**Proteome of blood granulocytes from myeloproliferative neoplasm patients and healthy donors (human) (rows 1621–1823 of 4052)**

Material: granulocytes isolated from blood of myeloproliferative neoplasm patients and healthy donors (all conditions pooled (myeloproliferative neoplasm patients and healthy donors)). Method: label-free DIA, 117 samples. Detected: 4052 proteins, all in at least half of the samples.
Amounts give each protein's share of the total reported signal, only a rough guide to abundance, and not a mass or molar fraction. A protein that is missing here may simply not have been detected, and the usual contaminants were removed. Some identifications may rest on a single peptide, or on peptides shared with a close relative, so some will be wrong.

{"rank": 1621, "gene_name": "SSR4", "protein": "Translocon-associated protein subunit delta", "amount (ppm)": 79}
{"rank": 1622, "gene_name": "TM6SF1", "protein": "Transmembrane 6 superfamily member 1", "amount (ppm)": 78}
{"rank": 1623, "gene_name": "TFG", "protein": "Protein TFG", "amount (ppm)": 78}
{"rank": 1624, "gene_name": "USP15", "protein": "Ubiquitin carboxyl-terminal hydrolase 15", "amount (ppm)": 78}
{"rank": 1625, "gene_name": "RARS1", "protein": "Arginine--tRNA ligase, cytoplasmic", "amount (ppm)": 78}
{"rank": 1626, "gene_name": "MYO18A", "protein": "", "amount (ppm)": 78}
{"rank": 1627, "gene_name": "RPS12", "protein": "Small ribosomal subunit protein eS12", "amount (ppm)": 78}
{"rank": 1628, "gene_name": "UBFD1", "protein": "Ubiquitin domain-containing protein UBFD1", "amount (ppm)": 78}
{"rank": 1629, "gene_name": "TMEM38A", "protein": "Trimeric intracellular cation channel type A", "amount (ppm)": 78}
{"rank": 1630, "gene_name": "SULT1A1", "protein": "Sulfotransferase 1A1", "amount (ppm)": 78}
{"rank": 1631, "gene_name": "TM7SF3", "protein": "Transmembrane 7 superfamily member 3", "amount (ppm)": 78}
{"rank": 1632, "gene_name": "ERG28", "protein": "Ergosterol biosynthetic protein 28 homolog", "amount (ppm)": 78}
{"rank": 1633, "gene_name": "ZBTB8OS", "protein": "Protein archease", "amount (ppm)": 78}
{"rank": 1634, "gene_name": "FGL2", "protein": "Fibroleukin", "amount (ppm)": 78}
{"rank": 1635, "gene_name": "CD300LF", "protein": "CMRF35-like molecule 1", "amount (ppm)": 78}
{"rank": 1636, "gene_name": "C20orf27", "protein": "", "amount (ppm)": 77}
{"rank": 1637, "gene_name": "COPG2", "protein": "Coatomer subunit gamma-2", "amount (ppm)": 77}
{"rank": 1638, "gene_name": "GIMAP4", "protein": "GTPase IMAP family member 4", "amount (ppm)": 77}
{"rank": 1639, "gene_name": "CXCR1", "protein": "C-X-C chemokine receptor type 1", "amount (ppm)": 77}
{"rank": 1640, "gene_name": "EIF2AK2", "protein": "Interferon-induced, double-stranded RNA-activated protein kinase", "amount (ppm)": 77}
{"rank": 1641, "gene_name": "PPP2R2A", "protein": "Serine/threonine-protein phosphatase 2A 55 kDa regulatory subunit B alpha isoform", "amount (ppm)": 77}
{"rank": 1642, "gene_name": "COMT", "protein": "Catechol O-methyltransferase", "amount (ppm)": 77}
{"rank": 1643, "gene_name": "CPQ", "protein": "Carboxypeptidase Q", "amount (ppm)": 77}
{"rank": 1644, "gene_name": "DUSP23", "protein": "Dual specificity protein phosphatase 23", "amount (ppm)": 77}
{"rank": 1645, "gene_name": "UQCRQ", "protein": "Cytochrome b-c1 complex subunit 8", "amount (ppm)": 77}
{"rank": 1646, "gene_name": "PXN", "protein": "Paxillin", "amount (ppm)": 77}
{"rank": 1647, "gene_name": "THBS1", "protein": "Thrombospondin-1", "amount (ppm)": 77}
{"rank": 1648, "gene_name": "ARF6", "protein": "ADP-ribosylation factor 6", "amount (ppm)": 76}
{"rank": 1649, "gene_name": "ACO1", "protein": "Cytoplasmic aconitate hydratase", "amount (ppm)": 76}
{"rank": 1650, "gene_name": "FUS", "protein": "RNA-binding protein FUS", "amount (ppm)": 76}
{"rank": 1651, "gene_name": "VAPA", "protein": "Vesicle-associated membrane protein-associated protein A", "amount (ppm)": 76}
{"rank": 1652, "gene_name": "YIF1B", "protein": "Protein YIF1B", "amount (ppm)": 76}
{"rank": 1653, "gene_name": "ACAD9", "protein": "Complex I assembly factor ACAD9, mitochondrial", "amount (ppm)": 76}
{"rank": 1654, "gene_name": "RBBP4", "protein": "Histone-binding protein RBBP4", "amount (ppm)": 76}
{"rank": 1655, "gene_name": "TSG101", "protein": "Tumor susceptibility gene 101 protein", "amount (ppm)": 76}
{"rank": 1656, "gene_name": "PIP4P2", "protein": "Type 2 phosphatidylinositol 4,5-bisphosphate 4-phosphatase", "amount (ppm)": 76}
{"rank": 1657, "gene_name": "RTRAF", "protein": "RNA transcription, translation and transport factor protein", "amount (ppm)": 76}
{"rank": 1658, "gene_name": "SLC25A6", "protein": "ADP/ATP translocase 3", "amount (ppm)": 76}
{"rank": 1659, "gene_name": "PPM1A", "protein": "Protein phosphatase 1A", "amount (ppm)": 76}
{"rank": 1660, "gene_name": "RPL24", "protein": "Large ribosomal subunit protein eL24", "amount (ppm)": 76}
{"rank": 1661, "gene_name": "EPS15", "protein": "Epidermal growth factor receptor substrate 15", "amount (ppm)": 76}
{"rank": 1662, "gene_name": "SNX6", "protein": "Sorting nexin-6", "amount (ppm)": 76}
{"rank": 1663, "gene_name": "APOB", "protein": "Apolipoprotein B-100", "amount (ppm)": 76}
{"rank": 1664, "gene_name": "CD300A", "protein": "CMRF35-like molecule 8", "amount (ppm)": 76}
{"rank": 1665, "gene_name": "RPL12", "protein": "Large ribosomal subunit protein uL11", "amount (ppm)": 76}
{"rank": 1666, "gene_name": "API5", "protein": "Apoptosis inhibitor 5", "amount (ppm)": 76}
{"rank": 1667, "gene_name": "NDUFA9", "protein": "NADH dehydrogenase [ubiquinone] 1 alpha subcomplex subunit 9, mitochondrial", "amount (ppm)": 76}
{"rank": 1668, "gene_name": "SLC66A3", "protein": "Solute carrier family 66 member 3", "amount (ppm)": 76}
{"rank": 1669, "gene_name": "CUTC", "protein": "Copper homeostasis protein cutC homolog", "amount (ppm)": 76}
{"rank": 1670, "gene_name": "HMSD", "protein": "", "amount (ppm)": 76}
{"rank": 1671, "gene_name": "ALDH6A1", "protein": "Methylmalonate-semialdehyde/malonate-semialdehyde dehydrogenase [acylating], mitochondrial", "amount (ppm)": 75}
{"rank": 1672, "gene_name": "TTLL12", "protein": "Tubulin--tyrosine ligase-like protein 12", "amount (ppm)": 75}
{"rank": 1673, "gene_name": "GCHFR", "protein": "GTP cyclohydrolase 1 feedback regulatory protein", "amount (ppm)": 75}
{"rank": 1674, "gene_name": "PGM2L1", "protein": "Glucose 1,6-bisphosphate synthase", "amount (ppm)": 75}
{"rank": 1675, "gene_name": "LASP1", "protein": "LIM and SH3 domain protein 1", "amount (ppm)": 75}
{"rank": 1676, "gene_name": "NLRX1", "protein": "NLR family member X1", "amount (ppm)": 75}
{"rank": 1677, "gene_name": "ATP2A2", "protein": "Sarcoplasmic/endoplasmic reticulum calcium ATPase 2", "amount (ppm)": 75}
{"rank": 1678, "gene_name": "AOAH", "protein": "Acyloxyacyl hydrolase", "amount (ppm)": 75}
{"rank": 1679, "gene_name": "DAPK2", "protein": "Death-associated protein kinase 2", "amount (ppm)": 75}
{"rank": 1680, "gene_name": "DIAPH1", "protein": "Protein diaphanous homolog 1", "amount (ppm)": 75}
{"rank": 1681, "gene_name": "PPP3CB", "protein": "Serine/threonine-protein phosphatase 2B catalytic subunit beta isoform", "amount (ppm)": 75}
{"rank": 1682, "gene_name": "LSM4", "protein": "U6 snRNA-associated Sm-like protein LSm4", "amount (ppm)": 75}
{"rank": 1683, "gene_name": "CD200R1", "protein": "Cell surface glycoprotein CD200 receptor 1", "amount (ppm)": 75}
{"rank": 1684, "gene_name": "MAPKAPK3", "protein": "MAP kinase-activated protein kinase 3", "amount (ppm)": 75}
{"rank": 1685, "gene_name": "ECHDC1", "protein": "Ethylmalonyl-CoA decarboxylase", "amount (ppm)": 75}
{"rank": 1686, "gene_name": "CUL5", "protein": "Cullin-5", "amount (ppm)": 75}
{"rank": 1687, "gene_name": "SELENOT", "protein": "Thioredoxin reductase-like selenoprotein T", "amount (ppm)": 75}
{"rank": 1688, "gene_name": "IVD", "protein": "Isovaleryl-CoA dehydrogenase, mitochondrial", "amount (ppm)": 75}
{"rank": 1689, "gene_name": "PSMD4", "protein": "26S proteasome non-ATPase regulatory subunit 4", "amount (ppm)": 74}
{"rank": 1690, "gene_name": "VBP1", "protein": "Prefoldin subunit 3", "amount (ppm)": 74}
{"rank": 1691, "gene_name": "DGKZ", "protein": "Diacylglycerol kinase zeta", "amount (ppm)": 74}
{"rank": 1692, "gene_name": "SF3A3", "protein": "Splicing factor 3A subunit 3", "amount (ppm)": 74}
{"rank": 1693, "gene_name": "RPL27A", "protein": "Large ribosomal subunit protein uL15", "amount (ppm)": 74}
{"rank": 1694, "gene_name": "VPS11", "protein": "Vacuolar protein sorting-associated protein 11 homolog", "amount (ppm)": 74}
{"rank": 1695, "gene_name": "RAB9A", "protein": "Ras-related protein Rab-9A", "amount (ppm)": 74}
{"rank": 1696, "gene_name": "SERPINB2", "protein": "Plasminogen activator inhibitor 2", "amount (ppm)": 74}
{"rank": 1697, "gene_name": "TOR1A", "protein": "Torsin-1A", "amount (ppm)": 74}
{"rank": 1698, "gene_name": "MAT2B", "protein": "Methionine adenosyltransferase 2 subunit beta", "amount (ppm)": 74}
{"rank": 1699, "gene_name": "ACOT9", "protein": "Acyl-coenzyme A thioesterase 9, mitochondrial", "amount (ppm)": 74}
{"rank": 1700, "gene_name": "RALY", "protein": "RNA-binding protein Raly", "amount (ppm)": 74}
{"rank": 1701, "gene_name": "CD48", "protein": "CD48 antigen", "amount (ppm)": 74}
{"rank": 1702, "gene_name": "PSMD13", "protein": "26S proteasome non-ATPase regulatory subunit 13", "amount (ppm)": 74}
{"rank": 1703, "gene_name": "PLA2G4A", "protein": "Cytosolic phospholipase A2", "amount (ppm)": 74}
{"rank": 1704, "gene_name": "PPP5C", "protein": "Serine/threonine-protein phosphatase 5", "amount (ppm)": 74}
{"rank": 1705, "gene_name": "PDK3", "protein": "[Pyruvate dehydrogenase (acetyl-transferring)] kinase isozyme 3, mitochondrial", "amount (ppm)": 74}
{"rank": 1706, "gene_name": "DIAPH2", "protein": "Protein diaphanous homolog 2", "amount (ppm)": 74}
{"rank": 1707, "gene_name": "B3GNT2", "protein": "N-acetyllactosaminide beta-1,3-N-acetylglucosaminyltransferase 2", "amount (ppm)": 74}
{"rank": 1708, "gene_name": "DDAH2", "protein": "Putative hydrolase DDAH2", "amount (ppm)": 74}
{"rank": 1709, "gene_name": "CUL2", "protein": "Cullin-2", "amount (ppm)": 73}
{"rank": 1710, "gene_name": "TXNDC12", "protein": "Thioredoxin domain-containing protein 12", "amount (ppm)": 73}
{"rank": 1711, "gene_name": "RPL35", "protein": "Large ribosomal subunit protein uL29", "amount (ppm)": 73}
{"rank": 1712, "gene_name": "GET4", "protein": "Golgi to ER traffic protein 4 homolog", "amount (ppm)": 73}
{"rank": 1713, "gene_name": "DTYMK", "protein": "Thymidylate kinase", "amount (ppm)": 73}
{"rank": 1714, "gene_name": "RAP1GAP2", "protein": "Rap1 GTPase-activating protein 2", "amount (ppm)": 73}
{"rank": 1715, "gene_name": "CHMP4B", "protein": "Charged multivesicular body protein 4b", "amount (ppm)": 73}
{"rank": 1716, "gene_name": "CEPT1", "protein": "Choline/ethanolaminephosphotransferase 1", "amount (ppm)": 73}
{"rank": 1717, "gene_name": "PTRHD1", "protein": "Putative peptidyl-tRNA hydrolase PTRHD1", "amount (ppm)": 73}
{"rank": 1718, "gene_name": "MRE11", "protein": "Double-strand break repair protein MRE11", "amount (ppm)": 73}
{"rank": 1719, "gene_name": "CCDC126", "protein": "Coiled-coil domain-containing protein 126", "amount (ppm)": 73}
{"rank": 1720, "gene_name": "RPL19", "protein": "Large ribosomal subunit protein eL19", "amount (ppm)": 73}
{"rank": 1721, "gene_name": "NUCB1", "protein": "Nucleobindin-1", "amount (ppm)": 73}
{"rank": 1722, "gene_name": "LRRC47", "protein": "Leucine-rich repeat-containing protein 47", "amount (ppm)": 73}
{"rank": 1723, "gene_name": "PAK2", "protein": "Serine/threonine-protein kinase PAK 2", "amount (ppm)": 73}
{"rank": 1724, "gene_name": "ECPAS", "protein": "Proteasome adapter and scaffold protein ECM29", "amount (ppm)": 73}
{"rank": 1725, "gene_name": "TUBB1", "protein": "Tubulin beta-1 chain", "amount (ppm)": 73}
{"rank": 1726, "gene_name": "GAA", "protein": "Lysosomal alpha-glucosidase", "amount (ppm)": 73}
{"rank": 1727, "gene_name": "CASP6", "protein": "Caspase-6", "amount (ppm)": 73}
{"rank": 1728, "gene_name": "TOR4A", "protein": "Torsin-4A", "amount (ppm)": 73}
{"rank": 1729, "gene_name": "RUSF1", "protein": "RUS family member 1", "amount (ppm)": 73}
{"rank": 1730, "gene_name": "PSAT1", "protein": "Phosphoserine aminotransferase", "amount (ppm)": 73}
{"rank": 1731, "gene_name": "DMXL1", "protein": "DmX-like protein 1", "amount (ppm)": 73}
{"rank": 1732, "gene_name": "ARRB1", "protein": "Beta-arrestin-1", "amount (ppm)": 73}
{"rank": 1733, "gene_name": "NEDD4", "protein": "E3 ubiquitin-protein ligase NEDD4", "amount (ppm)": 72}
{"rank": 1734, "gene_name": "STXBP3", "protein": "Syntaxin-binding protein 3", "amount (ppm)": 72}
{"rank": 1735, "gene_name": "CAPN2", "protein": "Calpain-2 catalytic subunit", "amount (ppm)": 72}
{"rank": 1736, "gene_name": "VKORC1L1", "protein": "Vitamin K epoxide reductase complex subunit 1-like protein 1", "amount (ppm)": 72}
{"rank": 1737, "gene_name": "DR1", "protein": "Protein Dr1", "amount (ppm)": 72}
{"rank": 1738, "gene_name": "MX1", "protein": "Interferon-induced GTP-binding protein Mx1", "amount (ppm)": 72}
{"rank": 1739, "gene_name": "VAMP8", "protein": "Vesicle-associated membrane protein 8", "amount (ppm)": 72}
{"rank": 1740, "gene_name": "ATP6V1D", "protein": "V-type proton ATPase subunit D", "amount (ppm)": 72}
{"rank": 1741, "gene_name": "EIF4B", "protein": "Eukaryotic translation initiation factor 4B", "amount (ppm)": 72}
{"rank": 1742, "gene_name": "SHMT1", "protein": "Serine hydroxymethyltransferase, cytosolic", "amount (ppm)": 72}
{"rank": 1743, "gene_name": "DOCK11", "protein": "Dedicator of cytokinesis protein 11", "amount (ppm)": 72}
{"rank": 1744, "gene_name": "GTPBP1", "protein": "GTP-binding protein 1", "amount (ppm)": 72}
{"rank": 1745, "gene_name": "VPS33A", "protein": "Vacuolar protein sorting-associated protein 33A", "amount (ppm)": 72}
{"rank": 1746, "gene_name": "CTDSP1", "protein": "Carboxy-terminal domain RNA polymerase II polypeptide A small phosphatase 1", "amount (ppm)": 72}
{"rank": 1747, "gene_name": "ARPC1A", "protein": "Actin-related protein 2/3 complex subunit 1A", "amount (ppm)": 72}
{"rank": 1748, "gene_name": "PSMF1", "protein": "Proteasome inhibitor PI31 subunit", "amount (ppm)": 72}
{"rank": 1749, "gene_name": "GMPR2", "protein": "GMP reductase 2", "amount (ppm)": 72}
{"rank": 1750, "gene_name": "PRSS57", "protein": "Serine protease 57", "amount (ppm)": 71}
{"rank": 1751, "gene_name": "RAB24", "protein": "Ras-related protein Rab-24", "amount (ppm)": 71}
{"rank": 1752, "gene_name": "THYN1", "protein": "Thymocyte nuclear protein 1", "amount (ppm)": 71}
{"rank": 1753, "gene_name": "RASA3", "protein": "Ras GTPase-activating protein 3", "amount (ppm)": 71}
{"rank": 1754, "gene_name": "TRAPPC2L", "protein": "Trafficking protein particle complex subunit 2-like protein", "amount (ppm)": 71}
{"rank": 1755, "gene_name": "SLC25A10", "protein": "Mitochondrial dicarboxylate carrier", "amount (ppm)": 71}
{"rank": 1756, "gene_name": "AP4S1", "protein": "AP-4 complex subunit sigma-1", "amount (ppm)": 71}
{"rank": 1757, "gene_name": "NUP93", "protein": "Nuclear pore complex protein Nup93", "amount (ppm)": 71}
{"rank": 1758, "gene_name": "RPL11", "protein": "Large ribosomal subunit protein uL5", "amount (ppm)": 71}
{"rank": 1759, "gene_name": "NCBP1", "protein": "Nuclear cap-binding protein subunit 1", "amount (ppm)": 71}
{"rank": 1760, "gene_name": "RPL10", "protein": "Large ribosomal subunit protein uL16", "amount (ppm)": 71}
{"rank": 1761, "gene_name": "RAB19", "protein": "Ras-related protein Rab-19", "amount (ppm)": 71}
{"rank": 1762, "gene_name": "OSBP", "protein": "Oxysterol-binding protein 1", "amount (ppm)": 71}
{"rank": 1763, "gene_name": "NIPSNAP1", "protein": "Protein NipSnap homolog 1", "amount (ppm)": 71}
{"rank": 1764, "gene_name": "GALK1", "protein": "Galactokinase", "amount (ppm)": 71}
{"rank": 1765, "gene_name": "PEX11B", "protein": "Peroxisomal membrane protein 11B", "amount (ppm)": 71}
{"rank": 1766, "gene_name": "MOB2", "protein": "MOB kinase activator 2", "amount (ppm)": 71}
{"rank": 1767, "gene_name": "CD58", "protein": "Lymphocyte function-associated antigen 3", "amount (ppm)": 71}
{"rank": 1768, "gene_name": "SLC25A1", "protein": "Tricarboxylate transport protein, mitochondrial", "amount (ppm)": 71}
{"rank": 1769, "gene_name": "PSPC1", "protein": "Paraspeckle component 1", "amount (ppm)": 71}
{"rank": 1770, "gene_name": "RPL27", "protein": "Large ribosomal subunit protein eL27", "amount (ppm)": 71}
{"rank": 1771, "gene_name": "BRI3", "protein": "Membrane protein BRI3", "amount (ppm)": 71}
{"rank": 1772, "gene_name": "HNRNPR", "protein": "Heterogeneous nuclear ribonucleoprotein R", "amount (ppm)": 71}
{"rank": 1773, "gene_name": "RNF112", "protein": "RING finger protein 112", "amount (ppm)": 71}
{"rank": 1774, "gene_name": "DNAJA2", "protein": "DnaJ homolog subfamily A member 2", "amount (ppm)": 71}
{"rank": 1775, "gene_name": "PPP4R3A", "protein": "Serine/threonine-protein phosphatase 4 regulatory subunit 3A", "amount (ppm)": 71}
{"rank": 1776, "gene_name": "RANGAP1", "protein": "Ran GTPase-activating protein 1", "amount (ppm)": 71}
{"rank": 1777, "gene_name": "TRIM28", "protein": "Transcription intermediary factor 1-beta", "amount (ppm)": 71}
{"rank": 1778, "gene_name": "S100A12", "protein": "Protein S100-A12", "amount (ppm)": 71}
{"rank": 1779, "gene_name": "SNF8", "protein": "Vacuolar-sorting protein SNF8", "amount (ppm)": 71}
{"rank": 1780, "gene_name": "CAMKK2", "protein": "Calcium/calmodulin-dependent protein kinase kinase 2", "amount (ppm)": 70}
{"rank": 1781, "gene_name": "SHOC2", "protein": "Leucine-rich repeat protein SHOC-2", "amount (ppm)": 70}
{"rank": 1782, "gene_name": "SMS", "protein": "Spermine synthase", "amount (ppm)": 70}
{"rank": 1783, "gene_name": "CTPS2", "protein": "CTP synthase 2", "amount (ppm)": 70}
{"rank": 1784, "gene_name": "IPO9", "protein": "Importin-9", "amount (ppm)": 70}
{"rank": 1785, "gene_name": "IFITM2", "protein": "Interferon-induced transmembrane protein 2", "amount (ppm)": 70}
{"rank": 1786, "gene_name": "PTPN11", "protein": "Tyrosine-protein phosphatase non-receptor type 11", "amount (ppm)": 70}
{"rank": 1787, "gene_name": "DNAJC8", "protein": "DnaJ homolog subfamily C member 8", "amount (ppm)": 70}
{"rank": 1788, "gene_name": "LNPEP", "protein": "Leucyl-cystinyl aminopeptidase", "amount (ppm)": 70}
{"rank": 1789, "gene_name": "ACSL4", "protein": "Long-chain-fatty-acid--CoA ligase 4", "amount (ppm)": 70}
{"rank": 1790, "gene_name": "GCLC", "protein": "Glutamate--cysteine ligase catalytic subunit", "amount (ppm)": 70}
{"rank": 1791, "gene_name": "AKT1", "protein": "RAC-alpha serine/threonine-protein kinase", "amount (ppm)": 70}
{"rank": 1792, "gene_name": "RHOT1", "protein": "Mitochondrial Rho GTPase 1", "amount (ppm)": 70}
{"rank": 1793, "gene_name": "VPS33B", "protein": "Vacuolar protein sorting-associated protein 33B", "amount (ppm)": 70}
{"rank": 1794, "gene_name": "RPS26", "protein": "Small ribosomal subunit protein eS26", "amount (ppm)": 70}
{"rank": 1795, "gene_name": "PRKAB1", "protein": "5'-AMP-activated protein kinase subunit beta-1", "amount (ppm)": 70}
{"rank": 1796, "gene_name": "PUF60", "protein": "Poly(U)-binding-splicing factor PUF60", "amount (ppm)": 70}
{"rank": 1797, "gene_name": "NDUFA2", "protein": "NADH dehydrogenase [ubiquinone] 1 alpha subcomplex subunit 2", "amount (ppm)": 70}
{"rank": 1798, "gene_name": "SEPTIN5", "protein": "Septin-5", "amount (ppm)": 70}
{"rank": 1799, "gene_name": "AK3", "protein": "GTP:AMP phosphotransferase AK3, mitochondrial", "amount (ppm)": 70}
{"rank": 1800, "gene_name": "PMM2", "protein": "Phosphomannomutase 2", "amount (ppm)": 69}
{"rank": 1801, "gene_name": "PRPS2", "protein": "Ribose-phosphate pyrophosphokinase 2", "amount (ppm)": 69}
{"rank": 1802, "gene_name": "SVIL", "protein": "Supervillin", "amount (ppm)": 69}
{"rank": 1803, "gene_name": "RNF14", "protein": "E3 ubiquitin-protein ligase RNF14", "amount (ppm)": 69}
{"rank": 1804, "gene_name": "IQSEC1", "protein": "IQ motif and SEC7 domain-containing protein 1", "amount (ppm)": 69}
{"rank": 1805, "gene_name": "VPS26B", "protein": "Vacuolar protein sorting-associated protein 26B", "amount (ppm)": 69}
{"rank": 1806, "gene_name": "ICAM1", "protein": "Intercellular adhesion molecule 1", "amount (ppm)": 69}
{"rank": 1807, "gene_name": "CKAP4", "protein": "Cytoskeleton-associated protein 4", "amount (ppm)": 69}
{"rank": 1808, "gene_name": "PLD3", "protein": "5'-3' exonuclease PLD3", "amount (ppm)": 69}
{"rank": 1809, "gene_name": "TFAM", "protein": "Transcription factor A, mitochondrial", "amount (ppm)": 69}
{"rank": 1810, "gene_name": "NDUFB10", "protein": "NADH dehydrogenase [ubiquinone] 1 beta subcomplex subunit 10", "amount (ppm)": 69}
{"rank": 1811, "gene_name": "COX5B", "protein": "Cytochrome c oxidase subunit 5B, mitochondrial", "amount (ppm)": 69}
{"rank": 1812, "gene_name": "IKBKB", "protein": "Inhibitor of nuclear factor kappa-B kinase subunit beta", "amount (ppm)": 69}
{"rank": 1813, "gene_name": "FCGR1A", "protein": "High affinity immunoglobulin gamma Fc receptor I", "amount (ppm)": 69}
{"rank": 1814, "gene_name": "NCK1", "protein": "SH2/SH3 adapter protein NCK1", "amount (ppm)": 69}
{"rank": 1815, "gene_name": "MINDY1", "protein": "Ubiquitin carboxyl-terminal hydrolase MINDY-1", "amount (ppm)": 68}
{"rank": 1816, "gene_name": "LILRB1", "protein": "Leukocyte immunoglobulin-like receptor subfamily B member 1", "amount (ppm)": 68}
{"rank": 1817, "gene_name": "ACP3", "protein": "Prostatic acid phosphatase", "amount (ppm)": 68}
{"rank": 1818, "gene_name": "RAB11FIP1", "protein": "Rab11 family-interacting protein 1", "amount (ppm)": 68}
{"rank": 1819, "gene_name": "WDR45", "protein": "WD repeat domain phosphoinositide-interacting protein 4", "amount (ppm)": 68}
{"rank": 1820, "gene_name": "SNX2", "protein": "Sorting nexin-2", "amount (ppm)": 68}
{"rank": 1821, "gene_name": "MAGOHB", "protein": "Protein mago nashi homolog 2", "amount (ppm)": 68}
{"rank": 1822, "gene_name": "VPS51", "protein": "Vacuolar protein sorting-associated protein 51 homolog", "amount (ppm)": 68}
{"rank": 1823, "gene_name": "ITGB3", "protein": "Integrin beta-3", "amount (ppm)": 68}